Small molecules in plasma of a healthy child measured by GC-MS

Blood plasma from a healthy child was analysed by gas chromatography–mass spectrometry. This child served as the age-, sex- and weight-matched control in a study seeking a diagnosis for another child with chronic progressive cerebellar ataxia. Proteins were removed with cold acetonitrile, and the metabolites were methoximated and silylated so that polar compounds such as amino and organic acids become volatile enough for gas chromatography.

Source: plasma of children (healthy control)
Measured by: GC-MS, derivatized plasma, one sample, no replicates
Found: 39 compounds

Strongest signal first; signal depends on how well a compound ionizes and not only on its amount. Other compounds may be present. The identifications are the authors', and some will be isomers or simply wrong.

Urea
Lactic acid
Leucine
Phosphoric acid
Valine
Proline
Alanine
Isoleucine
Pyroglutamic acid
Glycine
Glycerol
Palmitic acid
2-Hydroxybutyric acid
Serine
Phenylalanine
3-Hydroxybutyric acid
Propanoic acid
Threonine
Tyrosine
Stearic acid
Oleic acid
Tryptophan
myo-Inositol
Creatinine
2-Ketoisocaproic acid
Methionine
2-Hydroxy-3-methylbutyric acid
Glutamic acid
Linoleic acid
Aminomalonic acid
Glutamine
p-Cresol
Citric acid
Lysine
Erythritol
Glycolic acid
Glyceric acid
Asparagine
Oxalic acid

Urea and lactic acid give the strongest signals, followed by leucine, phosphoric acid, valine, proline, alanine and isoleucine.